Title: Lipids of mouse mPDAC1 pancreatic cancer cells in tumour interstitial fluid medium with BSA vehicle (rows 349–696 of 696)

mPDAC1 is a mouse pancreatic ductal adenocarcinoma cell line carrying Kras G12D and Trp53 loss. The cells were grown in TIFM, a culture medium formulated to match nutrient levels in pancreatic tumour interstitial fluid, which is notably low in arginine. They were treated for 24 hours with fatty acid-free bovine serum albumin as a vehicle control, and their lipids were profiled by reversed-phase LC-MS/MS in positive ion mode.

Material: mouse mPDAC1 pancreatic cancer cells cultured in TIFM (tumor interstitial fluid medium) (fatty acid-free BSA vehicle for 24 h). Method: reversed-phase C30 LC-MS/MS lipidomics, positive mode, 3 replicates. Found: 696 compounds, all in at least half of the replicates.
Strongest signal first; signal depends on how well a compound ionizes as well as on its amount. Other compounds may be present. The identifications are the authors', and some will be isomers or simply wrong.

{"metabolite": "PC O-35:4", "detected_in": "3/3"}
{"metabolite": "PE 42:7", "detected_in": "3/3"}
{"metabolite": "LPC 17:0", "detected_in": "3/3"}
{"metabolite": "TG 16:0_34:2", "detected_in": "3/3"}
{"metabolite": "DG 16:0_20:4", "detected_in": "3/3"}
{"metabolite": "LPC P-20:4", "detected_in": "3/3"}
{"metabolite": "TG 14:0_15:0_18:0", "detected_in": "3/3"}
{"metabolite": "PC O-42:5", "detected_in": "3/3"}
{"metabolite": "PE 38:4", "detected_in": "3/3"}
{"metabolite": "PE 40:4", "detected_in": "3/3"}
{"metabolite": "PC O-40:7", "detected_in": "3/3"}
{"metabolite": "TG 18:0_36:3", "detected_in": "3/3"}
{"metabolite": "Cer 18:1;O2/15:0", "detected_in": "3/3"}
{"metabolite": "TG 15:0_19:1_21:1", "detected_in": "3/3"}
{"metabolite": "CE 18:0", "detected_in": "3/3"}
{"metabolite": "PE O-40:6", "detected_in": "3/3"}
{"metabolite": "LPE 18:0", "detected_in": "3/3"}
{"metabolite": "PC P-15:2_22:6", "detected_in": "3/3"}
{"metabolite": "PE P-18:2/20:4", "detected_in": "3/3"}
{"metabolite": "SM 34:4;O2", "detected_in": "3/3"}
{"metabolite": "TG 16:1_18:1_26:1", "detected_in": "3/3"}
{"metabolite": "PC P-13:1_22:6", "detected_in": "3/3"}
{"metabolite": "PE P-18:3/20:4", "detected_in": "3/3"}
{"metabolite": "TG 15:0_16:0_16:1", "detected_in": "2/3"}
{"metabolite": "PC 16:3_16:0", "detected_in": "3/3"}
{"metabolite": "LPC 30:1", "detected_in": "3/3"}
{"metabolite": "SM 43:2;O2", "detected_in": "3/3"}
{"metabolite": "PC 39:4", "detected_in": "3/3"}
{"metabolite": "Cer 16:1;O2/24:1", "detected_in": "3/3"}
{"metabolite": "HexCer 20:1;O2/24:1", "detected_in": "3/3"}
{"metabolite": "CE 22:3", "detected_in": "3/3"}
{"metabolite": "PC 40:8", "detected_in": "3/3"}
{"metabolite": "PE 23:4", "detected_in": "3/3"}
{"metabolite": "SM 32:0;O2", "detected_in": "3/3"}
{"metabolite": "TG 16:0_17:0_18:1", "detected_in": "3/3"}
{"metabolite": "PC 30:2", "detected_in": "3/3"}
{"metabolite": "HexCer 18:2;O2/16:0", "detected_in": "3/3"}
{"metabolite": "TG 14:0_16:0_22:5", "detected_in": "3/3"}
{"metabolite": "TG 14:1_16:0_16:1", "detected_in": "3/3"}
{"metabolite": "TG 16:0_16:0_17:0", "detected_in": "3/3"}
{"metabolite": "TG 16:0_17:0_20:4", "detected_in": "3/3"}
{"metabolite": "SM 44:2;O2", "detected_in": "3/3"}
{"metabolite": "Hex2Cer 18:1;O2/24:0", "detected_in": "3/3"}
{"metabolite": "TG 18:1_20:0_22:4", "detected_in": "3/3"}
{"metabolite": "HexCer 20:0;O2/20:4", "detected_in": "3/3"}
{"metabolite": "PC O-35:1", "detected_in": "3/3"}
{"metabolite": "PC O-12:1_22:6", "detected_in": "3/3"}
{"metabolite": "PE 40:3", "detected_in": "3/3"}
{"metabolite": "PC O-34:3", "detected_in": "3/3"}
{"metabolite": "CAR 16:0", "detected_in": "3/3"}
{"metabolite": "TG 16:0_18:0_22:6", "detected_in": "3/3"}
{"metabolite": "TG 12:1_22:5_23:0", "detected_in": "3/3"}
{"metabolite": "PC 41:5", "detected_in": "3/3"}
{"metabolite": "PE 38:7", "detected_in": "3/3"}
{"metabolite": "PC 41:6", "detected_in": "3/3"}
{"metabolite": "TG 18:1_20:1_22:4", "detected_in": "3/3"}
{"metabolite": "PE 37:1", "detected_in": "3/3"}
{"metabolite": "LPC 20:5", "detected_in": "3/3"}
{"metabolite": "Cer 18:1;O2/23:1", "detected_in": "3/3"}
{"metabolite": "DG 11:0_13:0", "detected_in": "3/3"}
{"metabolite": "PC 14:0_15:1", "detected_in": "3/3"}
{"metabolite": "PC O-38:1", "detected_in": "3/3"}
{"metabolite": "TG P-6:0_16:3_18:0", "detected_in": "3/3"}
{"metabolite": "PC 44:11", "detected_in": "3/3"}
{"metabolite": "TG 18:1_20:4_24:1", "detected_in": "3/3"}
{"metabolite": "LPC 19:1", "detected_in": "3/3"}
{"metabolite": "TG P-6:0_12:0_18:1", "detected_in": "3/3"}
{"metabolite": "PE P-18:1_22:3", "detected_in": "3/3"}
{"metabolite": "TG 18:1_18:4_20:4", "detected_in": "3/3"}
{"metabolite": "DG 18:1_18:1", "detected_in": "3/3"}
{"metabolite": "SM 42:0;O2", "detected_in": "3/3"}
{"metabolite": "TG 17:1_18:1_20:1", "detected_in": "3/3"}
{"metabolite": "PC 44:2", "detected_in": "3/3"}
{"metabolite": "TG 13:1_16:0_24:2", "detected_in": "3/3"}
{"metabolite": "Cer 18:1;O2/17:0", "detected_in": "3/3"}
{"metabolite": "PE O-14:1_18:2", "detected_in": "3/3"}
{"metabolite": "PC O-42:4", "detected_in": "3/3"}
{"metabolite": "PE 42:5", "detected_in": "3/3"}
{"metabolite": "TG O-10:0_16:0_24:1", "detected_in": "3/3"}
{"metabolite": "Cholesterol", "detected_in": "3/3"}
{"metabolite": "SM 18:1;O2/22:0", "detected_in": "3/3"}
{"metabolite": "PC O-38:7", "detected_in": "3/3"}
{"metabolite": "LPC O-18:2", "detected_in": "3/3"}
{"metabolite": "PC 44:5", "detected_in": "3/3"}
{"metabolite": "TG 18:1_18:1_26:3", "detected_in": "3/3"}
{"metabolite": "PC P-39:10", "detected_in": "3/3"}
{"metabolite": "TG 17:1_18:1_22:3", "detected_in": "3/3"}
{"metabolite": "SM 19:2;O2", "detected_in": "3/3"}
{"metabolite": "PE 39:3", "detected_in": "3/3"}
{"metabolite": "PC O-18:4/20:3", "detected_in": "3/3"}
{"metabolite": "TG 22:5_40:2", "detected_in": "3/3"}
{"metabolite": "PC 17:0", "detected_in": "3/3"}
{"metabolite": "PC 35:0", "detected_in": "3/3"}
{"metabolite": "PE 42:6", "detected_in": "3/3"}
{"metabolite": "Hex2Cer 40:1;O2", "detected_in": "3/3"}
{"metabolite": "PE O-34:4", "detected_in": "3/3"}
{"metabolite": "TG 18:0_30:1", "detected_in": "3/3"}
{"metabolite": "PC P-20:0", "detected_in": "3/3"}
{"metabolite": "PC O-36:1", "detected_in": "3/3"}
{"metabolite": "SM 43:1;O2", "detected_in": "3/3"}
{"metabolite": "TG 12:0_12:0_20:0", "detected_in": "2/3"}
{"metabolite": "MG O-24:6", "detected_in": "3/3"}
{"metabolite": "PE P-20:3_22:6", "detected_in": "3/3"}
{"metabolite": "PC 31:3", "detected_in": "3/3"}
{"metabolite": "PE P-17:0_22:5", "detected_in": "3/3"}
{"metabolite": "TG 14:1_18:1_22:6", "detected_in": "3/3"}
{"metabolite": "PE O-38:6", "detected_in": "3/3"}
{"metabolite": "SM 18:2;O2/24:2", "detected_in": "3/3"}
{"metabolite": "PE O-34:1", "detected_in": "3/3"}
{"metabolite": "TG 18:1_18:1_20:5", "detected_in": "3/3"}
{"metabolite": "DG 18:0_22:5", "detected_in": "3/3"}
{"metabolite": "PC 44:1", "detected_in": "3/3"}
{"metabolite": "TG O-12:1_6:0_22:4", "detected_in": "3/3"}
{"metabolite": "SM 18:2;O2/18:0", "detected_in": "3/3"}
{"metabolite": "SM 35:2;O2", "detected_in": "3/3"}
{"metabolite": "PC O-36:7", "detected_in": "3/3"}
{"metabolite": "TG 17:0_18:1_20:3", "detected_in": "3/3"}
{"metabolite": "SM 35:1;O2", "detected_in": "3/3"}
{"metabolite": "CE 24:4", "detected_in": "3/3"}
{"metabolite": "SM 18:1;O2/17:0", "detected_in": "3/3"}
{"metabolite": "TG 12:0_16:0_21:1", "detected_in": "3/3"}
{"metabolite": "Cer 18:2;O2/23:0", "detected_in": "3/3"}
{"metabolite": "PE 18:2_20:4", "detected_in": "3/3"}
{"metabolite": "PC O-34:5", "detected_in": "3/3"}
{"metabolite": "PC P-18:4/16:0", "detected_in": "3/3"}
{"metabolite": "PC P-18:4_18:1", "detected_in": "3/3"}
{"metabolite": "TG 12:0_18:0_19:0", "detected_in": "2/3"}
{"metabolite": "TG 17:0_18:1_18:1", "detected_in": "3/3"}
{"metabolite": "PE P-17:0_18:1", "detected_in": "3/3"}
{"metabolite": "PC 15:1_22:6", "detected_in": "3/3"}
{"metabolite": "TG 16:1_16:1_17:1", "detected_in": "3/3"}
{"metabolite": "PC O-31:0", "detected_in": "3/3"}
{"metabolite": "PC 39:6", "detected_in": "3/3"}
{"metabolite": "PA O-4:0_15:0", "detected_in": "3/3"}
{"metabolite": "PC 36:5", "detected_in": "3/3"}
{"metabolite": "TG 13:0_16:0_22:3", "detected_in": "3/3"}
{"metabolite": "HexCer 18:1;O2/14:0", "detected_in": "3/3"}
{"metabolite": "TG 12:0_22:4_24:0", "detected_in": "3/3"}
{"metabolite": "PC 20:4_21:0", "detected_in": "3/3"}
{"metabolite": "PC O-40:5", "detected_in": "3/3"}
{"metabolite": "TG 18:1_20:0_22:6", "detected_in": "3/3"}
{"metabolite": "PA O-16:2_20:3", "detected_in": "3/3"}
{"metabolite": "PC O-42:6", "detected_in": "3/3"}
{"metabolite": "TG 22:6_37:3", "detected_in": "3/3"}
{"metabolite": "PE P-16:1/22:5", "detected_in": "3/3"}
{"metabolite": "PC O-36:6", "detected_in": "3/3"}
{"metabolite": "TG 18:4_19:0_19:0", "detected_in": "3/3"}
{"metabolite": "PC 36:6", "detected_in": "3/3"}
{"metabolite": "DG 16:0_18:1", "detected_in": "3/3"}
{"metabolite": "TG O-18:0_16:1_18:1", "detected_in": "3/3"}
{"metabolite": "TG O-16:0_16:0_16:1", "detected_in": "3/3"}
{"metabolite": "PC 39:7", "detected_in": "3/3"}
{"metabolite": "PC 31:1", "detected_in": "3/3"}
{"metabolite": "PC 41:7", "detected_in": "3/3"}
{"metabolite": "HexCer 18:1;O2/21:0", "detected_in": "3/3"}
{"metabolite": "TG P-9:0_9:0_20:3", "detected_in": "3/3"}
{"metabolite": "PC 42:3", "detected_in": "3/3"}
{"metabolite": "HexCer 42:1;O2", "detected_in": "3/3"}
{"metabolite": "HexCer 19:1;O2/24:1", "detected_in": "3/3"}
{"metabolite": "PE P-16:1/22:6", "detected_in": "3/3"}
{"metabolite": "LPC O-22:6", "detected_in": "3/3"}
{"metabolite": "LPC 20:1", "detected_in": "3/3"}
{"metabolite": "LPC 17:1", "detected_in": "3/3"}
{"metabolite": "TG 18:0_18:1_19:0", "detected_in": "3/3"}
{"metabolite": "PE P-17:1_18:1", "detected_in": "3/3"}
{"metabolite": "PG 16:0_18:1", "detected_in": "2/3"}
{"metabolite": "TG 18:0_18:0_24:2", "detected_in": "3/3"}
{"metabolite": "PC 29:2", "detected_in": "3/3"}
{"metabolite": "PE 36:6", "detected_in": "3/3"}
{"metabolite": "TG 18:2_22:6_24:1", "detected_in": "3/3"}
{"metabolite": "LPC 16:0", "detected_in": "3/3"}
{"metabolite": "PC 35:6", "detected_in": "3/3"}
{"metabolite": "TG 18:0_20:0_20:4", "detected_in": "3/3"}
{"metabolite": "TG 16:1_20:0_24:0", "detected_in": "3/3"}
{"metabolite": "PC O-37:4", "detected_in": "3/3"}
{"metabolite": "PC 44:10", "detected_in": "3/3"}
{"metabolite": "PC O-14:1_22:6", "detected_in": "3/3"}
{"metabolite": "PC O-37:7", "detected_in": "3/3"}
{"metabolite": "TG 66:11", "detected_in": "3/3"}
{"metabolite": "PE 32:2", "detected_in": "3/3"}
{"metabolite": "TG O-4:0_16:0_18:4", "detected_in": "3/3"}
{"metabolite": "TG O-18:0_14:0_22:5", "detected_in": "3/3"}
{"metabolite": "SM 18:1;O2/23:0", "detected_in": "3/3"}
{"metabolite": "TG 16:1_16:1_18:3", "detected_in": "3/3"}
{"metabolite": "TG 18:1_19:0_20:3", "detected_in": "3/3"}
{"metabolite": "DG 18:0_20:4", "detected_in": "3/3"}
{"metabolite": "TG 18:1_19:0_20:4", "detected_in": "3/3"}
{"metabolite": "TG 18:1_22:5_24:1", "detected_in": "3/3"}
{"metabolite": "Cer 18:1;O2/24:0", "detected_in": "3/3"}
{"metabolite": "TG 15:0_20:1_22:1", "detected_in": "3/3"}
{"metabolite": "PC O-36:0", "detected_in": "3/3"}
{"metabolite": "SM 52:2;O3", "detected_in": "3/3"}
{"metabolite": "HexCer 42:3;O2", "detected_in": "3/3"}
{"metabolite": "TG O-29:4_7:0_16:1", "detected_in": "3/3"}
{"metabolite": "TG O-32:0_22:6", "detected_in": "3/3"}
{"metabolite": "TG 15:0_18:1_20:4", "detected_in": "3/3"}
{"metabolite": "DG O-17:1_20:1", "detected_in": "2/3"}
{"metabolite": "TG 18:1_22:5_24:0", "detected_in": "3/3"}
{"metabolite": "PE O-36:1", "detected_in": "3/3"}
{"metabolite": "TG 18:0_20:4_20:5", "detected_in": "3/3"}
{"metabolite": "SM 52:3;O3", "detected_in": "3/3"}
{"metabolite": "PE P-20:1_22:5", "detected_in": "3/3"}
{"metabolite": "PC O-39:8", "detected_in": "3/3"}
{"metabolite": "PC 44:12", "detected_in": "3/3"}
{"metabolite": "PC O-22:6/18:0", "detected_in": "3/3"}
{"metabolite": "DG 17:0_20:4", "detected_in": "3/3"}
{"metabolite": "PE P-16:0_16:0", "detected_in": "3/3"}
{"metabolite": "TG 18:2_20:2_24:0", "detected_in": "3/3"}
{"metabolite": "DG O-12:0_22:0", "detected_in": "3/3"}
{"metabolite": "TG 16:0_16:0_24:0", "detected_in": "3/3"}
{"metabolite": "TG O-13:0_19:1_22:5", "detected_in": "3/3"}
{"metabolite": "PC 29:0", "detected_in": "3/3"}
{"metabolite": "PE 40:8", "detected_in": "3/3"}
{"metabolite": "TG 22:4_42:1", "detected_in": "3/3"}
{"metabolite": "BMP 22:6_22:6", "detected_in": "3/3"}
{"metabolite": "PE 39:5", "detected_in": "3/3"}
{"metabolite": "PE 42:1", "detected_in": "3/3"}
{"metabolite": "SM 39:1;O3", "detected_in": "3/3"}
{"metabolite": "PC O-35:7", "detected_in": "3/3"}
{"metabolite": "PC O-33:0", "detected_in": "3/3"}
{"metabolite": "PC 37:1", "detected_in": "3/3"}
{"metabolite": "PE 38:6", "detected_in": "3/3"}
{"metabolite": "TG 16:0_18:1_25:1", "detected_in": "3/3"}
{"metabolite": "PE 39:7", "detected_in": "3/3"}
{"metabolite": "SM 43:4;O3", "detected_in": "3/3"}
{"metabolite": "DG 18:0_20:5", "detected_in": "3/3"}
{"metabolite": "HexCer 18:1;O2/18:4", "detected_in": "3/3"}
{"metabolite": "PC O-40:4", "detected_in": "3/3"}
{"metabolite": "PE 34:4", "detected_in": "3/3"}
{"metabolite": "PC O-31:1", "detected_in": "3/3"}
{"metabolite": "PC O-39:9", "detected_in": "3/3"}
{"metabolite": "PC 37:8", "detected_in": "3/3"}
{"metabolite": "TG 16:0_18:0_19:1", "detected_in": "3/3"}
{"metabolite": "TG O-22:1_12:1_16:0", "detected_in": "3/3"}
{"metabolite": "CAR 14:0", "detected_in": "3/3"}
{"metabolite": "TG O-14:0_18:1_20:0", "detected_in": "3/3"}
{"metabolite": "PC 44:6", "detected_in": "3/3"}
{"metabolite": "DG 18:0_18:2", "detected_in": "3/3"}
{"metabolite": "DG 16:0_20:3", "detected_in": "3/3"}
{"metabolite": "Cer 19:1;O2/24:1", "detected_in": "3/3"}
{"metabolite": "TG O-12:0_22:1_22:6", "detected_in": "3/3"}
{"metabolite": "BMP 22:5_22:6", "detected_in": "3/3"}
{"metabolite": "TG 22:6_42:4", "detected_in": "3/3"}
{"metabolite": "TG 18:2_20:2_20:3", "detected_in": "3/3"}
{"metabolite": "TG 17:0_32:1", "detected_in": "3/3"}
{"metabolite": "DG 20:1_20:4", "detected_in": "3/3"}
{"metabolite": "TG O-18:0_14:0_16:0", "detected_in": "3/3"}
{"metabolite": "TG 20:0_20:1_20:3", "detected_in": "3/3"}
{"metabolite": "DG 18:0_18:1", "detected_in": "3/3"}
{"metabolite": "TG O-14:0_18:0_22:4", "detected_in": "3/3"}
{"metabolite": "TG 18:0_22:4_22:6", "detected_in": "3/3"}
{"metabolite": "CE 26:5", "detected_in": "3/3"}
{"metabolite": "PC 40:9", "detected_in": "3/3"}
{"metabolite": "DG 18:1_22:6", "detected_in": "3/3"}
{"metabolite": "TG O-16:0_18:1_22:4", "detected_in": "3/3"}
{"metabolite": "TG 16:0_20:1_22:5", "detected_in": "3/3"}
{"metabolite": "TG 16:2_22:5_26:4", "detected_in": "3/3"}
{"metabolite": "TG O-16:1_14:0_16:0", "detected_in": "3/3"}
{"metabolite": "PC 28:1", "detected_in": "3/3"}
{"metabolite": "TG 20:3_22:4_22:5", "detected_in": "3/3"}
{"metabolite": "CE 24:3", "detected_in": "3/3"}
{"metabolite": "PC O-37:6", "detected_in": "3/3"}
{"metabolite": "PC 34:5", "detected_in": "3/3"}
{"metabolite": "PA O-22:3_18:1", "detected_in": "3/3"}
{"metabolite": "TG 16:0_20:3_24:0", "detected_in": "3/3"}
{"metabolite": "PC 31:2", "detected_in": "3/3"}
{"metabolite": "PE O-18:2_20:1", "detected_in": "3/3"}
{"metabolite": "DG 18:0_20:3", "detected_in": "3/3"}
{"metabolite": "PE 18:3_20:4", "detected_in": "3/3"}
{"metabolite": "TG 18:1_22:6_24:0", "detected_in": "3/3"}
{"metabolite": "TG 14:0_16:1_22:6", "detected_in": "3/3"}
{"metabolite": "TG 16:0_18:0_23:1", "detected_in": "3/3"}
{"metabolite": "PE 38:8", "detected_in": "3/3"}
{"metabolite": "PC 19:2", "detected_in": "3/3"}
{"metabolite": "TG 17:1_18:1_24:1", "detected_in": "3/3"}
{"metabolite": "Cer 18:1;O2/20:0", "detected_in": "3/3"}
{"metabolite": "TG O-32:1_22:6", "detected_in": "3/3"}
{"metabolite": "TG O-9:0_16:0_29:1", "detected_in": "3/3"}
{"metabolite": "PC 30:3", "detected_in": "3/3"}
{"metabolite": "TG P-14:2_18:1_22:0", "detected_in": "3/3"}
{"metabolite": "TG O-18:0_14:1_16:1", "detected_in": "3/3"}
{"metabolite": "TG 22:6_40:1", "detected_in": "3/3"}
{"metabolite": "TG O-18:0_14:0_14:0", "detected_in": "3/3"}
{"metabolite": "PC O-18:4/18:2", "detected_in": "3/3"}
{"metabolite": "PC 32:3", "detected_in": "3/3"}
{"metabolite": "TG 22:4_37:1", "detected_in": "3/3"}
{"metabolite": "DG 16:0_22:6", "detected_in": "3/3"}
{"metabolite": "CE 24:6", "detected_in": "3/3"}
{"metabolite": "PE P-18:0/16:0", "detected_in": "3/3"}
{"metabolite": "TG 16:0_22:6_24:1", "detected_in": "3/3"}
{"metabolite": "PC 17:0_22:6", "detected_in": "3/3"}
{"metabolite": "TG O-16:0_16:0_20:4", "detected_in": "3/3"}
{"metabolite": "TG O-43:7_15:0", "detected_in": "3/3"}
{"metabolite": "TG 18:1_20:4_21:1", "detected_in": "3/3"}
{"metabolite": "PC O-18:3/16:0", "detected_in": "3/3"}
{"metabolite": "PC O-33:1", "detected_in": "3/3"}
{"metabolite": "PC O-39:5", "detected_in": "3/3"}
{"metabolite": "PC O-13:0/22:1", "detected_in": "3/3"}
{"metabolite": "TG O-16:0_18:1_20:1", "detected_in": "3/3"}
{"metabolite": "TG O-18:0_16:0_22:4", "detected_in": "3/3"}
{"metabolite": "TG O-18:1_18:1_22:6", "detected_in": "3/3"}
{"metabolite": "TG 22:6_34:4", "detected_in": "3/3"}
{"metabolite": "PC O-18:4/22:1", "detected_in": "3/3"}
{"metabolite": "TG O-16:0_22:5_22:5", "detected_in": "3/3"}
{"metabolite": "PC O-38:3", "detected_in": "3/3"}
{"metabolite": "TG O-16:0_22:4_22:5", "detected_in": "3/3"}
{"metabolite": "TG O-18:1_16:0_16:3", "detected_in": "3/3"}
{"metabolite": "TG O-16:0_22:5_22:6", "detected_in": "3/3"}
{"metabolite": "TG 12:0_16:3_20:0", "detected_in": "3/3"}
{"metabolite": "PC O-40:3", "detected_in": "3/3"}
{"metabolite": "TG O-18:0_18:0_22:5", "detected_in": "3/3"}
{"metabolite": "TG 12:0_18:3_20:0", "detected_in": "3/3"}
{"metabolite": "TG O-20:1_16:1_22:5", "detected_in": "3/3"}
{"metabolite": "TG 22:6_40:0", "detected_in": "3/3"}
{"metabolite": "TG 18:2_22:6_22:6", "detected_in": "3/3"}
{"metabolite": "PC O-38:2", "detected_in": "3/3"}
{"metabolite": "TG 52:7", "detected_in": "3/3"}
{"metabolite": "PE P-18:0_23:1", "detected_in": "3/3"}
{"metabolite": "TG O-38:3_16:0", "detected_in": "3/3"}
{"metabolite": "PC 32:4", "detected_in": "3/3"}
{"metabolite": "TG O-16:0_18:0_20:4", "detected_in": "3/3"}
{"metabolite": "CAR 13:0", "detected_in": "3/3"}
{"metabolite": "PC O-40:8", "detected_in": "3/3"}
{"metabolite": "TG O-18:0_18:1_22:4", "detected_in": "3/3"}
{"metabolite": "TG 16:0_18:0_18:3", "detected_in": "3/3"}
{"metabolite": "DG O-16:0_22:5", "detected_in": "3/3"}
{"metabolite": "PC O-37:9", "detected_in": "3/3"}
{"metabolite": "TG O-16:1_22:3_22:4", "detected_in": "3/3"}
{"metabolite": "TG O-20:0_16:2_18:1", "detected_in": "3/3"}
{"metabolite": "TG O-16:0_18:1_22:1", "detected_in": "2/3"}
{"metabolite": "TG O-20:1_16:1_18:1", "detected_in": "2/3"}
{"metabolite": "HexCer 42:4;O2", "detected_in": "2/3"}
{"metabolite": "PE 18:3_16:0", "detected_in": "3/3"}
{"metabolite": "PC 35:3", "detected_in": "3/3"}
{"metabolite": "TG 18:1_20:2_22:5", "detected_in": "3/3"}
{"metabolite": "PE 18:3_18:2", "detected_in": "3/3"}
{"metabolite": "PC 36:7", "detected_in": "3/3"}
{"metabolite": "PC O-32:3", "detected_in": "3/3"}
{"metabolite": "TG 16:0_18:3_20:0", "detected_in": "2/3"}
{"metabolite": "TG O-16:0_16:0_18:3", "detected_in": "2/3"}
{"metabolite": "DG O-18:0_22:6", "detected_in": "3/3"}
{"metabolite": "DG O-18:0_22:5", "detected_in": "3/3"}
{"metabolite": "PC 33:5", "detected_in": "2/3"}
{"metabolite": "PE 40:9", "detected_in": "3/3"}
{"metabolite": "PC 37:9", "detected_in": "3/3"}
{"metabolite": "DG O-18:1_22:6", "detected_in": "2/3"}
{"metabolite": "DG 16:0_18:3", "detected_in": "2/3"}
{"metabolite": "PC 33:6", "detected_in": "2/3"}